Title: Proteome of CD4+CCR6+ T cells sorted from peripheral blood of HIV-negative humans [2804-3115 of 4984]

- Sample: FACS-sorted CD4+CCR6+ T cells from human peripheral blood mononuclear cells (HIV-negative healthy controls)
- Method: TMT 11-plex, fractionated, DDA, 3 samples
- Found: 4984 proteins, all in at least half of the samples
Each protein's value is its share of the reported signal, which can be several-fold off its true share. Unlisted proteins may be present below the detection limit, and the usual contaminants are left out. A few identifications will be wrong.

Rank,Gene name,Accession,Share (ppm),Seen in
2804,SUMO3,P55854,37,3/3
2805,ATP6V0D1,P61421,37,3/3
2806,RPAP3,Q9H6T3,37,3/3
2807,SCCPDH,Q8NBX0,37,3/3
2808,ZGPAT,Q8N5A5,37,3/3
2809,GUK1,Q16774,37,3/3
2810,UTP11,Q9Y3A2,37,3/3
2811,SPATA13,Q96N96,37,3/3
2812,QSOX1,O00391,37,3/3
2813,PLCL2,Q9UPR0,37,3/3
2814,SUMO2,P61956,37,3/3
2815,ALDH1A1,P00352,37,3/3
2816,CNOT9,Q92600,37,3/3
2817,GIGYF2,Q6Y7W6,37,3/3
2818,TATDN1,Q6P1N9,37,3/3
2819,MRPL9,Q9BYD2,37,3/3
2820,EMG1,Q92979,37,3/3
2821,UBL5,Q9BZL1,36,3/3
2822,NOL11,Q9H8H0,36,3/3
2823,TCEAL3,Q969E4,36,3/3
2824,NPEPL1,Q8NDH3,36,3/3
2825,VAC14,Q08AM6,36,3/3
2826,ACTR1B,P42025,36,3/3
2827,PPIF,P30405,36,3/3
2828,B4GAT1,O43505,36,3/3
2829,NUDT19,A8MXV4,36,3/3
2830,SCAF1,Q9H7N4,36,3/3
2831,CAP2,P40123,36,2/3
2832,PSAT1,Q9Y617,36,3/3
2833,IFIT1,P09914,36,3/3
2834,ITIH3,Q06033,36,3/3
2835,RWDD1,Q9H446,36,3/3
2836,ATRX,P46100,36,3/3
2837,MRPL28,Q13084,36,3/3
2838,TCAF2,A6NFQ2,36,2/3
2839,GBE1,Q04446,36,3/3
2840,ADPGK,Q9BRR6,36,3/3
2841,HPF1,Q9NWY4,36,3/3
2842,CCL5,P13501,36,3/3
2843,MRPS9,P82933,36,3/3
2844,DNAJA3,Q96EY1,36,3/3
2845,OLFML3,Q9NRN5,36,3/3
2846,SPAG9,O60271,35,3/3
2847,AIDA,Q96BJ3,35,3/3
2848,CCDC25,Q86WR0,35,3/3
2849,ARL8B,Q9NVJ2,35,3/3
2850,SPRYD4,Q8WW59,35,3/3
2851,PATL1,Q86TB9,35,3/3
2852,NUP85,Q9BW27,35,3/3
2853,UBE2Q1,Q7Z7E8,35,3/3
2854,POM121C,A8CG34,35,3/3
2855,GTF3C5,Q9Y5Q8,35,3/3
2856,TOMM5,Q8N4H5,35,3/3
2857,AGPAT5,Q9NUQ2,35,3/3
2858,RNF113A,O15541,35,3/3
2859,HGS,O14964,35,3/3
2860,AGA,P20933,35,3/3
2861,SAMD9L,Q8IVG5,35,3/3
2862,CCDC86,Q9H6F5,35,3/3
2863,TMEM11,P17152,35,3/3
2864,IKZF1,Q13422,35,3/3
2865,CHD2,O14647,35,3/3
2866,TBC1D2B,Q9UPU7,35,3/3
2867,MRRF,Q96E11,34,3/3
2868,LRCH3,Q96II8,34,3/3
2869,NUDCD3,Q8IVD9,34,3/3
2870,FBP2,O00757,34,3/3
2871,ZPR1,O75312,34,3/3
2872,TASOR,Q9UK61,34,3/3
2873,POU2F1,P14859,34,3/3
2874,POGLUT3,Q7Z4H8,34,3/3
2875,ASNS,P08243,34,3/3
2876,VIRMA,Q69YN4,34,3/3
2877,ELP2,Q6IA86,34,3/3
2878,IGF1,P05019,34,3/3
2879,PEX11B,O96011,34,3/3
2880,MDC1,Q14676,34,3/3
2881,COL12A1,Q99715,34,3/3
2882,CDH11,P55287,34,3/3
2883,MGAT1,P26572,34,3/3
2884,CCDC124,Q96CT7,34,3/3
2885,EXOC3,O60645,34,3/3
2886,VPS33A,Q96AX1,34,3/3
2887,INPPL1,O15357,34,3/3
2888,CTSW,P56202,34,3/3
2889,MPG,P29372,34,3/3
2890,ENDOD1,O94919,34,3/3
2891,SMN1,Q16637,34,3/3
2892,USP11,P51784,34,3/3
2893,BIRC6,Q9NR09,34,3/3
2894,MCM6,Q14566,34,3/3
2895,AKR1B10,O60218,34,3/3
2896,ZNF276,Q8N554,34,3/3
2897,MRPL4,Q9BYD3,34,3/3
2898,ATG5,Q9H1Y0,34,3/3
2899,SYAP1,Q96A49,33,3/3
2900,BCL9L,Q86UU0,33,3/3
2901,SCO1,O75880,33,2/3
2902,VEZF1,Q14119,33,3/3
2903,NEO1,Q92859,33,3/3
2904,MYL9,P24844,33,3/3
2905,RNF114,Q9Y508,33,3/3
2906,CNOT3,O75175,33,3/3
2907,PPP1R10,Q96QC0,33,3/3
2908,MMS19,Q96T76,33,3/3
2909,RTF2,Q9BY42,33,3/3
2910,SIRT5,Q9NXA8,33,3/3
2911,CHST3,Q7LGC8,33,3/3
2912,JAK3,P52333,33,3/3
2913,C2CD5,Q86YS7,33,3/3
2914,ISY1,Q9ULR0,33,3/3
2915,OTULIN,Q96BN8,33,3/3
2916,CTPS1,P17812,33,3/3
2917,IRF9,Q00978,33,3/3
2918,TNIK,Q9UKE5,33,3/3
2919,CREB1,P16220,33,3/3
2920,RMDN3,Q96TC7,33,2/3
2921,LLPH,Q9BRT6,33,3/3
2922,ZMAT2,Q96NC0,33,3/3
2923,LAMP2,P13473,33,3/3
2924,PRPF39,Q86UA1,33,3/3
2925,C9orf78,Q9NZ63,33,3/3
2926,WDR77,Q9BQA1,33,3/3
2927,BRD1,O95696,33,3/3
2928,RASSF5,Q8WWW0,33,3/3
2929,MBOAT7,Q96N66,33,3/3
2930,PCIF1,Q9H4Z3,33,3/3
2931,LMTK2,Q8IWU2,33,3/3
2932,TXLNA,P40222,33,3/3
2933,TUBGCP3,Q96CW5,33,3/3
2934,FHIP2A,Q5W0V3,33,3/3
2935,WDR12,Q9GZL7,33,3/3
2936,SIRPG,Q9P1W8,32,3/3
2937,ARMC1,Q9NVT9,32,3/3
2938,TSPO,P30536,32,3/3
2939,TAF6,P49848,32,3/3
2940,MAP3K5,Q99683,32,3/3
2941,ERLIN2,O94905,32,3/3
2942,TOX4,O94842,32,3/3
2943,TMEM63A,O94886,32,3/3
2944,TOMM22,Q9NS69,32,3/3
2945,ELANE,P08246,32,3/3
2946,SAMSN1,Q9NSI8,32,3/3
2947,MCEE,Q96PE7,32,3/3
2948,RBX1,P62877,32,2/3
2949,PDIA5,Q14554,32,3/3
2950,MPIG6B,O95866,32,3/3
2951,MRPL45,Q9BRJ2,32,3/3
2952,GNAQ,P50148,32,3/3
2953,CARHSP1,Q9Y2V2,32,3/3
2954,LAMTOR3,Q9UHA4,32,3/3
2955,INTS9,Q9NV88,32,3/3
2956,LBH,Q53QV2,32,3/3
2957,MARCKS,P29966,32,3/3
2958,GPR89A,B7ZAQ6,32,3/3
2959,GPSM3,Q9Y4H4,32,3/3
2960,MCM7,P33993,32,3/3
2961,PPIP5K2,O43314,32,3/3
2962,SLAIN2,Q9P270,32,3/3
2963,XPOT,O43592,32,3/3
2964,UTP18,Q9Y5J1,32,3/3
2965,ACSL4,O60488,32,3/3
2966,GADD45GIP1,Q8TAE8,32,3/3
2967,MRPS5,P82675,32,3/3
2968,NBN,O60934,32,3/3
2969,EDC3,Q96F86,32,3/3
2970,ACSL3,O95573,32,3/3
2971,ARL6IP1,Q15041,32,3/3
2972,NADK2,Q4G0N4,32,3/3
2973,SHOC2,Q9UQ13,31,3/3
2974,PTDSS1,P48651,31,3/3
2975,UTRN,P46939,31,3/3
2976,CUL4B,Q13620,31,3/3
2977,GCLM,P48507,31,3/3
2978,NUMB,P49757,31,3/3
2979,PECR,Q9BY49,31,3/3
2980,GOLGB1,Q14789,31,3/3
2981,TGFBRAP1,Q8WUH2,31,3/3
2982,NR2C2,P49116,31,3/3
2983,TBP,P20226,31,3/3
2984,CMBL,Q96DG6,31,3/3
2985,MEN1,O00255,31,3/3
2986,RNASEH2B,Q5TBB1,31,3/3
2987,ENPP2,Q13822,31,3/3
2988,TMX2,Q9Y320,31,3/3
2989,LMF2,Q9BU23,31,3/3
2990,EIF2B2,P49770,31,3/3
2991,MT-ND1,P03886,31,3/3
2992,MASP1,P48740,31,3/3
2993,PPP4R1,Q8TF05,31,3/3
2994,ADI1,Q9BV57,31,2/3
2995,VPS33B,Q9H267,31,3/3
2996,SHFL,Q9NUL5,31,3/3
2997,ARL1,P40616,31,3/3
2998,NUP58,Q9BVL2,31,2/3
2999,WIPI2,Q9Y4P8,31,3/3
3000,DHRS1,Q96LJ7,31,3/3
3001,WDFY1,Q8IWB7,31,3/3
3002,SNX9,Q9Y5X1,31,3/3
3003,PUM3,Q15397,31,3/3
3004,DCAF13,Q9NV06,31,3/3
3005,ARID1B,Q8NFD5,31,3/3
3006,RRP7A,Q9Y3A4,31,3/3
3007,PCF11,O94913,31,3/3
3008,CHID1,Q9BWS9,31,3/3
3009,COX6A1,P12074,31,3/3
3010,UROD,P06132,31,3/3
3011,PPM1A,P35813,31,3/3
3012,MIOS,Q9NXC5,31,3/3
3013,STX5,Q13190,31,3/3
3014,GZMM,P51124,31,3/3
3015,ENGASE,Q8NFI3,31,3/3
3016,STX8,Q9UNK0,31,3/3
3017,RHOT2,Q8IXI1,31,3/3
3018,UBR5,O95071,31,3/3
3019,MRPL13,Q9BYD1,31,3/3
3020,MLYCD,O95822,31,3/3
3021,WDR70,Q9NW82,31,3/3
3022,TAF10,Q12962,31,3/3
3023,DDX52,Q9Y2R4,31,3/3
3024,TM9SF2,Q99805,31,3/3
3025,AP1S2,P56377,31,3/3
3026,GNAO1,P09471,30,3/3
3027,SREK1,Q8WXA9,30,3/3
3028,CFDP1,Q9UEE9,30,3/3
3029,MIA2,Q96PC5,30,3/3
3030,ACOT13,Q9NPJ3,30,3/3
3031,CDH2,P19022,30,3/3
3032,PCDH12,Q9NPG4,30,3/3
3033,TCF7,P36402,30,2/3
3034,CTSG,P08311,30,3/3
3035,C1D,Q13901,30,3/3
3036,TGFBR3,Q03167,30,3/3
3037,ITPKB,P27987,30,3/3
3038,NCLN,Q969V3,30,3/3
3039,CLNS1A,P54105,30,3/3
3040,TMEM263,Q8WUH6,30,3/3
3041,ISCU,Q9H1K1,30,2/3
3042,RNGTT,O60942,30,3/3
3043,ABCD3,P28288,30,3/3
3044,BPGM,P07738,30,3/3
3045,ERCC3,P19447,30,3/3
3046,ALDH1L1,O75891,30,3/3
3047,MRPL2,Q5T653,30,3/3
3048,BCL10,O95999,30,3/3
3049,CNOT7,Q9UIV1,30,3/3
3050,CDK5,Q00535,30,3/3
3051,ZC3HC1,Q86WB0,30,3/3
3052,ABCB7,O75027,30,3/3
3053,PAAF1,Q9BRP4,30,3/3
3054,TREML1,Q86YW5,30,3/3
3055,BRD2,P25440,30,3/3
3056,CMPK2,Q5EBM0,30,3/3
3057,RSF1,Q96T23,29,3/3
3058,CLPB,Q9H078,29,3/3
3059,PLEKHA1,Q9HB21,29,3/3
3060,RABGEF1,Q9UJ41,29,3/3
3061,RBM6,P78332,29,3/3
3062,POFUT1,Q9H488,29,3/3
3063,FIBP,O43427,29,3/3
3064,BAG2,O95816,29,3/3
3065,ABI3BP,Q7Z7G0,29,2/3
3066,SORBS3,O60504,29,3/3
3067,EXOSC3,Q9NQT5,29,3/3
3068,GTF3C2,Q8WUA4,29,3/3
3069,PCBP3,P57721,29,3/3
3070,ARFIP1,P53367,29,3/3
3071,HSP90AB4P,Q58FF6,29,3/3
3072,RBCK1,Q9BYM8,29,3/3
3073,SSNA1,O43805,29,3/3
3074,MBNL1,Q9NR56,29,3/3
3075,NUDT3,O95989,29,3/3
3076,ARFGAP3,Q9NP61,29,3/3
3077,GMPPA,Q96IJ6,29,3/3
3078,MPHOSPH6,Q99547,29,2/3
3079,DDRGK1,Q96HY6,29,3/3
3080,PITPNC1,Q9UKF7,29,3/3
3081,PNPLA6,Q8IY17,29,3/3
3082,VKORC1,Q9BQB6,29,3/3
3083,UBQLN1,Q9UMX0,29,3/3
3084,RPP30,P78346,29,3/3
3085,MRPL57,Q9BQC6,29,3/3
3086,LEMD3,Q9Y2U8,29,3/3
3087,FCSK,Q8N0W3,28,3/3
3088,HECTD3,Q5T447,28,3/3
3089,DENND10,Q8TCE6,28,3/3
3090,MAPK9,P45984,28,3/3
3091,INF2,Q27J81,28,3/3
3092,COL10A1,Q03692,28,3/3
3093,TRIM26,Q12899,28,3/3
3094,GALNT7,Q86SF2,28,3/3
3095,COQ8A,Q8NI60,28,3/3
3096,IRF2BPL,Q9H1B7,28,3/3
3097,PDK1,Q15118,28,3/3
3098,PEA15,Q15121,28,3/3
3099,PPP2R5E,Q16537,28,3/3
3100,YIPF5,Q969M3,28,3/3
3101,USP8,P40818,28,2/3
3102,CYB5A,P00167,28,3/3
3103,PARP12,Q9H0J9,28,3/3
3104,ZNF384,Q8TF68,28,3/3
3105,GP9,P14770,28,3/3
3106,HMGB3,O15347,28,3/3
3107,ISYNA1,Q9NPH2,28,3/3
3108,DHX16,O60231,28,3/3
3109,A2M,P01023,28,2/3
3110,TUT7,Q5VYS8,28,3/3
3111,CEP135,Q66GS9,28,3/3
3112,FAS,P25445,28,3/3
3113,GP1BB,P13224,28,3/3
3114,PPP6R2,O75170,28,3/3
3115,BRPF1,P55201,28,3/3